Mus musculus Nol11, Nucleolar protein 11

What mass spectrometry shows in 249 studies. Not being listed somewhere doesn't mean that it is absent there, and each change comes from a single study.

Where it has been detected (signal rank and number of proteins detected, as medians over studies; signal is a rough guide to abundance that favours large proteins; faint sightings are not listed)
  N9 microglia	no. 560 of 6300 (1 study)
  E0771 cells	no. 760 of 6000 (1 study)
  NSC-34 cells	no. 800 of 6300 (1 study)
  MH22a cells	no. 870 of 6300 (1 study)
  gastruloids	no. 880 of 5000 (1 study)
  LLC cells	no. 960 of 5500 (1 study)
  lymph node T cells	no. 1100 of 7000 (1 study)
  B16-F10 cells	no. 1100 of 7400 (1 study)
  pluripotent stem cells	no. 1200 of 7000 (1 study)
  T-cell blasts	no. 920 of 4100 (1 study)
  kidney medullary cells	no. 970 of 4200 (1 study)
  activated B cells	no. 1400 of 7800 (2 studies, 1000 to 1700)
  blood progenitor cells	no. 1400 of 8300 (1 study)
  muscle stem cells	no. 1300 of 6900 (1 study)
  hepatoma cells	no. 1500 of 8600 (1 study)
  T cells	no. 1400 of 6800 (2 studies, 1300 to 1500)
  Neuro-2a cells	no. 1500 of 6900 (3 studies, 1500 to 2100)
  ML-1 cells	no. 1500 of 7000 (1 study)
  activated splenocytes	no. 1300 of 5000 (1 study)
  embryonic stem cells	no. 1300 of 5000 (21 studies, middle half 1100 to 1500)
  IMG microglial cells	no. 1600 of 7700 (2 studies, 1100 to 2200)
  CD4+ T cells	no. 1600 of 6600 (8 studies, middle half 1400 to 2000)
  Th2 cells	no. 1600 of 7200 (2 studies, 1600 to 1700)
  BV-2 cells	no. 1600 of 6100 (4 studies, 1300 to 2700)
  somites	no. 1800 of 7500 (1 study)
  embryo	no. 1600 of 5700 (1 study)
  blastocyst	no. 1500 of 5200 (2 studies, 1400 to 1700)
  cytotoxic T cells	no. 1700 of 6600 (5 studies, 1500 to 2400)
  BMA3.1A7 cells	no. 1600 of 5500 (1 study)
  Ba/F3 cells	no. 1500 of 4900 (3 studies, 1200 to 1600)
  anterior presomitic mesoderm	no. 1900 of 7500 (1 study)
  CD8+ T cells	no. 1800 of 6600 (13 studies, middle half 1400 to 2200)
  head	no. 1700 of 5800 (1 study)
  Y1 cells	no. 1300 of 3400 (1 study)
  retinal progenitor cells	no. 1600 of 4700 (1 study)
  J774A.1 cells	no. 1700 of 5900 (1 study)
  Th17 cells	no. 1500 of 4600 (2 studies, 960 to 2100)
  Pfa1 embryonic fibroblasts	no. 1000 of 1900 (1 study)
  fibroblasts	no. 1900 of 6400 (2 studies, 1700 to 2100)
  embryonic fibroblasts	no. 1900 of 6400 (19 studies, middle half 1700 to 3200)
  spermatocytes	no. 2000 of 7000 (1 study)
  LM3 cells	no. 1800 of 5800 (1 study)
  immortalized bone marrow-derived macrophages	no. 1800 of 5100 (3 studies, 1600 to 1900)
  lineage-negative bone marrow cells	no. 1600 of 4000 (1 study)
  posterior presomitic mesoderm	no. 2100 of 7400 (1 study)
  pancreatic cancer organoids	no. 1800 of 5100 (1 study)
  tenocytes	no. 2000 of 6200 (1 study)
  hematopoietic progenitor cells	no. 2000 of 6600 (1 study)
  primary myoblasts	no. 1800 of 5000 (2 studies, 1400 to 2300)
  Hoxb8-FL cells	no. 1400 of 2600 (1 study)
  AML12 cells	no. 2000 of 5600 (2 studies, 1900 to 2100)
  cortical astrocytes	no. 2200 of 6500 (1 study)
  lung adenocarcinoma cells	no. 2100 of 5500 (1 study)
  AML cells	no. 2100 of 5600 (1 study)
  spermatogonia	no. 2200 of 5900 (2 studies)
  neural stem cells	no. 2200 of 6000 (2 studies, 2200 to 2300)
  CLU177 cells	no. 1800 of 4100 (1 study)
  MEF cells	no. 2100 of 5100 (1 study)
  immortalized macrophages	no. 2000 of 4900 (1 study)
  granulosa cells	no. 1700 of 3200 (1 study)
  Hoxb8 progenitor cells	no. 2000 of 4800 (1 study)
  spinal cord stem cell cultures	no. 2100 of 4900 (1 study)
  B cells	no. 2300 of 6000 (3 studies, 1300 to 3000)
  muscle satellite cells	no. 1500 of 2700 (1 study)
  RAW264.7 cells	no. 2200 of 5300 (3 studies, 2100 to 2900)
  morula	no. 2000 of 4300 (2 studies)
  spleen B cells	no. 2400 of 5900 (2 studies, 2000 to 2800)
  colon epithelial cells	no. 2500 of 6200 (2 studies, 2300 to 2600)
  activated CD4+ T cells	no. 2100 of 4400 (1 study)
  MIN6 cells	no. 2900 of 8300 (1 study)
  bone marrow-derived macrophages	no. 2600 of 6400 (4 studies, 1800 to 4500)
  NIH-3T3 cells	no. 2400 of 5700 (5 studies, 1700 to 2800)
  iKras PDAC cells	no. 2300 of 5100 (1 study)
  MutuDC cells	no. 2600 of 6400 (1 study)
  B16 cells	no. 2400 of 5600 (1 study)
  mIMCD-3 cells	no. 2300 of 5100 (2 studies, 2000 to 2700)
  naive CD8+ T cells	no. 2300 of 4700 (2 studies, 1700 to 2900)
  spleen T cells	no. 1900 of 3300 (1 study)
  small cell lung cancer cells	no. 2600 of 5700 (1 study)
  colon epithelium (Mus musculus with Citrobacter rodentium)	no. 2700 of 6300 (1 study)
  pre-B cells	no. 1900 of 3100 (1 study)
  Pfa1 cells	no. 2200 of 4100 (1 study)
  naive CD4+ T cells	no. 2100 of 3800 (2 studies, 2100 to 2200)
  intestinal organoids	no. 2600 of 5300 (2 studies, 2500 to 2700)
  pancreatic cancer cells	no. 3000 of 7100 (1 study)
  hepatocytes	no. 3000 of 7100 (2 studies)
  marginal zone B cells	no. 2500 of 4900 (1 study)
  preCFU-E bone marrow progenitors	no. 2400 of 4400 (1 study)
  cardiac outflow tract	no. 2900 of 6200 (1 study)
  splenic marginal zone B cells	no. 2500 of 4900 (1 study)
  Hepa 1-6 cells	no. 3200 of 7800 (1 study)
  microglia	no. 3100 of 7200 (4 studies, 1400 to 3600)
  thymus	no. 3200 of 7900 (2 studies, 2500 to 4000)
  C2C12 cells	no. 2800 of 6100 (2 studies, 1600 to 4100)
  jejunum	no. 3200 of 7600 (2 studies, 2500 to 3900)
  peritoneal mast cells	no. 2500 of 4700 (1 study)
  CGR8 cells	no. 2900 of 6000 (1 study)
  ovary	no. 3100 of 6900 (2 studies, 2600 to 3700)
  pancreatic epithelial cells	no. 2800 of 5400 (1 study)
  spinal cord macrophages	no. 3600 of 8400 (1 study)
  osteoclasts	no. 2300 of 3400 (1 study)
  natural killer cells	no. 2700 of 4600 (2 studies, 2600 to 2700)
  fetal liver HSPCs	no. 2300 of 3300 (1 study)
  kidney glomerulus	no. 3800 of 8800 (1 study)
  bone marrow inflammatory monocytes	no. 3300 of 6700 (1 study)
  pancreas	no. 3500 of 7400 (2 studies, 2600 to 4400)
  bEnd.3 cells	no. 3200 of 5600 (1 study)
  peritoneal exudate cells	no. 3000 of 4700 (1 study)
  paw skin	no. 3600 of 6900 (2 studies, 3400 to 3800)
  glomeruli	no. 4400 of 9700 (1 study)
  gastric epithelial cells	no. 2900 of 4400 (1 study)
  preMegE bone marrow progenitors	no. 2900 of 4200 (1 study)
  embryo head	no. 3800 of 7400 (1 study)
  spleen	no. 4100 of 8200 (6 studies, 3200 to 4900)
  preosteoclasts	no. 3400 of 5600 (1 study)
  intestinal epithelial cells	no. 3900 of 7300 (1 study)
  neocortex	no. 3300 of 5100 (1 study)
  podocytes	no. 4000 of 7400 (1 study)
  mini-oocytes	no. 3600 of 6000 (1 study)
  liver	no. 4300 of 7600 (12 studies, middle half 3900 to 4800)
  cancer-associated fibroblasts	no. 3700 of 5500 (1 study)
  splenic red pulp macrophages	no. 4000 of 6400 (1 study)
  round spermatids	no. 4200 of 7000 (1 study)
  cerebellum	no. 4500 of 6900 (1 study)
  colon	no. 5300 of 9400 (2 studies, 5000 to 5600)
  kidney	no. 4900 of 8100 (4 studies, 4000 to 6400)
  small intestine	no. 4600 of 6900 (1 study)
  brain	no. 5500 of 9400 (3 studies, 1700 to 6800)
  peritoneal macrophages	no. 4700 of 6800 (1 study)
  lung fibroblasts	no. 4800 of 7100 (1 study)
  cultured microglia	no. 4900 of 7000 (1 study)
  testis	no. 5700 of 8400 (3 studies, 3200 to 7300)
  lung	no. 6300 of 9100 (3 studies, 5800 to 6300)
  primary neurons	no. 6300 of 9200 (1 study)

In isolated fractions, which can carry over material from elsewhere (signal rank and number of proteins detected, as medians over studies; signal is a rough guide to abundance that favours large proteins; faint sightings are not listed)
  pluripotent stem cells, chromatin	no. 230 of 5600 (1 study)
  embryonic stem cells, mitotic chromosomes	no. 420 of 3100 (1 study)
  embryonic stem cells, chromatin	no. 560 of 3500 (5 studies, 310 to 790)
  embryonic stem cells, nucleus	no. 780 of 6700 (1 study)
  leptotene/zygotene spermatocytes, chromatin	no. 460 of 1700 (1 study)
  embryonic stem cells, nuclear extract	no. 810 of 3800 (1 study)
  early differentiated embryonic stem cells, chromatin	no. 960 of 4200 (1 study)
  epiblast stem cells, chromatin	no. 1100 of 4000 (1 study)
  mesothelial cells, membranes	no. 1500 of 6000 (1 study)
  C2C12 cells, nucleus	no. 1700 of 5800 (1 study)

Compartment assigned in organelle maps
  nucleus	liver, RAW264.7 cells
  nucleus, non-chromatin	E14TG2a cells

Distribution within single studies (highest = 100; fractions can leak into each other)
  blastocyst 100, morula 53, 8-cell embryo 33, 4-cell embryo 15, down to late 2-cell embryo 8
  BV-2 cells 100, microglia 54, cultured microglia 17
  fractions of neural stem cells: nucleus 100, cytosol 52, whole 33

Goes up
  8-cell embryo vs 4-cell embryo, in mouse oocytes and preimplantation embryos: 2.2x (n=3)
  LPS + IL-4 stimulation vs naive, in primary B cells from mouse lymph nodes, activated in culture: 4x (n=3)
  activated vs naive, in primary B cells from mouse lymph nodes: 3.8x (n=3)
  LPS and IL-4 (24 h) vs naive, in CD19+ B cells sorted from lymph nodes of adult C57BL/6 mice: 3.2x (n=3)
  TLR9 ligand added vs none, in Rock1 knockout B cells stimulated with anti-IgM and anti-CD40, in splenic CD23+ B cells from mice, purified and stimulated in vitro: 1.3x (n=4)
  anti-CD40 (40 h) vs naive, in B cells purified from lymph nodes of adult C57BL/6 mice: 2x (n=3)
  anti-CD40 + IL-4 (40 h) vs naive, in B cells purified from lymph nodes of adult C57BL/6 mice: 3.2x (n=3)
  anti-IgM (40 h) vs naive, in B cells purified from lymph nodes of adult C57BL/6 mice: 3x (n=3)
  anti-IgM + anti-CD40 (40 h) vs naive, in B cells purified from lymph nodes of adult C57BL/6 mice: 3.9x (n=3); this study has 2 more such comparisons
  leukemia with heterozygous mutant IL7R vs control pro/pre-B cells, in sorted CD45-intermediate B220-intermediate IgM-negative pro- and pre-B cell precursors from bone marrow of mice: 1.8x (n=3)
  leukemia with homozygous mutant IL7R vs control pro/pre-B cells, in sorted CD45-intermediate B220-intermediate IgM-negative pro- and pre-B cell precursors from bone marrow of mice: 1.9x (n=3)
  CD3/CD28 activation for 24 h vs non-stimulated, empty vector, in primary CD4+ T cells from mice transduced with an empty vector: 1.6x (n=4)
  CD3/CD28 stimulation for 48 h vs not stimulated, Foxk1 knockout, in CD8+ T cells from wild-type mice: 2.1x (n=4)
  wild-type C. rodentium-attached cells (6 dpi) vs uninfected, in EpCAM+ colonic epithelial cells sorted from distal colon of C57BL/6 mice: 1.7x (n=3)
  CRM12 C. rodentium-attached cells (6 dpi) vs uninfected, in EpCAM+ colonic epithelial cells sorted from distal colon of C57BL/6 mice: 1.9x (n=3)
  CYLD-deficient vs wild-type, day 3 of reprogramming, in mouse embryonic fibroblasts and early iPSC colonies during reprogramming with Yamanaka factors: 1.6x (n=3)
  CYLD-deficient vs wild-type, day 4 of reprogramming, in mouse embryonic fibroblasts and early iPSC colonies during reprogramming with Yamanaka factors: 1.9x (n=3)
  day 3 vs day 0 of reprogramming, CYLD-deficient, in mouse embryonic fibroblasts and early iPSC colonies during reprogramming with Yamanaka factors: 1.7x (n=3)
  wild-type Citrobacter rodentium infection vs uninfected, in intestinal epithelial cells isolated from the colon of mice: 2x (n=2)
  ischemia-reperfusion injury vs sham, both on control diet, in kidney of male mice: 1.7x (n=3)
  late 2-cell embryo vs late 1-cell embryo, in mouse oocytes and preimplantation embryos: quantified only in late 2-cell (n=3)
  liver-specific Lonp1 knockout vs wild type, in liver of mice: 2.1x (n=3)
  low arginine vs normal arginine medium, both with DMSO, in mouse MBEC4 brain microvascular endothelial cells: 1.8x (n=3)
  low arginine vs normal arginine medium, both with GCN2iB, in mouse MBEC4 brain microvascular endothelial cells: 1.8x (n=3)
  osmotic stress (sucrose 450 mosm/L, 24 h) vs control medium, both Bpgm knockdown, in mouse embryonic fibroblast (MEF) cells: 1.6x (n=5)
  morula vs 8-cell embryo, in mouse oocytes and preimplantation embryos: 1.6x (n=3)
  24 h activation with anti-CD3/CD28 vs resting, young mice, in naive CD4+ T cells purified from spleens of mice: 2.4x (n=3)
  round spermatids vs late diplotene spermatocytes, in sorted male germ cells from mouse testis: 1.6x (n=3)

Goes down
  Myc knockout vs control, in splenic follicular B cells from mice, sorted and activated in culture with anti-IgM and IL-4 for 24 h: 2x (n=3)
  rapamycin vs no rapamycin, both with anti-IgM + anti-CD40 + IL-4, in primary B cells from mouse lymph nodes, activated in culture: 1.5x (n=3)
  24 h starvation vs untreated, in cultured Kras-driven mouse cancer cells (PMXS vector control line): 1.3x (n=3)
  Tmed10 knockout vs non-targeting control sgRNA, in anti-CD3-activated CD8 T cells from spleens of OT-I/Cas9 mice, expanded in culture: 1.5x (n=6)
  C. rodentium-attached vs non-attached cells, wild-type infection at 6 dpi, in EpCAM+ colonic epithelial cells sorted from distal colon of C57BL/6 mice: 2x (n=3)
  C. rodentium-attached vs non-attached cells, CRM12 infection at 6 dpi, in EpCAM+ colonic epithelial cells sorted from distal colon of C57BL/6 mice: 1.4x (n=3)
  2i + LIF medium vs serum + LIF medium, in chromatin purified by SPACE from 46C mouse embryonic stem cells: 1.7x (n=2)
  epiblast-like cells (48 h differentiation) vs naive embryonic stem cells, both wild type, in epiblast-like cells differentiated for 48 h from mouse J1 embryonic stem cells vs naive mouse J1 embryonic stem cells cultured in 2i/LIF: 1.6x (n=3)
  Elp3 knockout vs control, both with 50 nM rapamycin, in mouse EPP2 pancreatic cancer cells with doxycycline-induced Cas9: 1.6x (n=5)
  50 nM rapamycin (40 h) vs DMSO in Elp3 knockout cells, in mouse EPP2 pancreatic cancer cells with doxycycline-induced Cas9: 1.6x (n=5)
  day 4 neutrophils vs day 0 progenitors, control cells, in neutrophils differentiated from mouse Hoxb8 cells for 4 days vs mouse Hoxb8 cell-derived progenitors, before differentiation: 3.8x (n=3)
  differentiated enterocyte-like state (Wnt inhibition with IWP-2) vs crypt-like state (Wnt stimulation with CHIR99021), in mini-gut organoids grown from mouse Lgr5+ intestinal stem cells in Matrigel: 2.9x (n=3)
  differentiated (Wnt inhibition, IWP-2) vs crypt-like (Wnt stimulation, CHIR99021), in mini-gut organoids grown in Matrigel from mouse Lgr5+ intestinal stem cells: 2.9x (n=3)
  4 weeks vs 1 week of age, in kidney of C57BL/6J mice: 1.6x (n=10)
  450 mOsm/l medium vs 350 mOsm/l control, both at 37 °C, in quiescent primary lung fibroblasts from mice, grown to confluence in culture: 1.3x (n=2)
  ERK inhibitor (24 h) vs DMSO, in primary myoblasts isolated from mouse gastrocnemius muscle and expanded in culture: 2.9x (n=3)
  zygotene vs leptotene spermatocytes, in sorted male germ cells from mouse testis: 1.6x (n=3)
  early diplotene vs late pachytene spermatocytes, in sorted male germ cells from mouse testis: 1.5x (n=3)

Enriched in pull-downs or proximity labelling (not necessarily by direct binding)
  Mta2-GFP pull-down vs untagged control pull-down, both after Mbd3 deletion, in anti-GFP pull-downs from nuclear extracts of mouse E14 embryonic stem cells: quantified only in Mta2 bait Mbd3 deleted (n=3, technical repeats)
  flow-sorted mitotic chromosomes vs mitotic lysate pellet, in mitotic lysate pellet of metaphase-arrested mouse E14Tg2a embryonic stem cells: 4.7x (n=3)
  EU-labelled vs no-EU control, 0 h of NANOG degradation, in EU-RNA click-chemistry pull-downs from mouse embryonic stem cells: quantified only in EU 0 h (n=3)
  EU-labelled vs no-EU control, 2 h of NANOG degradation, in EU-RNA click-chemistry pull-downs from mouse embryonic stem cells: quantified only in EU 2 h (n=3)
  FLAG-Trnp1 pull-down vs untagged Trnp1 control, in anti-FLAG pull-downs from nuclear extracts of mouse P19 cells expressing Trnp1: 2.1x (n=3)
  EED pull-down from wild-type vs Eed knockout cells, in anti-EED pull-downs from mouse trophoblast stem cells: quantified only in wild type (n=3)

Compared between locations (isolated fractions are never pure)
  RFP-positive vs reporter-negative cells, in FACS-sorted cells from mouse embryonic stem cell-derived gastruloids: 1.5x lower (n=3)
  villi vs crypts, both pair-fed, in Mus musculus: 5.2x lower (n=7)
  lung vs liver, in Mus musculus membranes: 3.1x lower (n=3)
  nucleus vs whole cell input, in mouse neural stem cells: 3.1x higher (n=4)
  nucleus vs cytosol, in mouse neural stem cells: 1.9x higher (n=4)
  preCFU-E vs preMegE, both wild type, in Mus musculus: 1.6x higher (n=3)
  TIS vs parental cell lysate, in Mus musculus T-cell blasts: 1.6x lower (n=3)
  exosomes vs parental cell lysate, in Mus musculus T-cell blasts: 2.3x lower (n=3)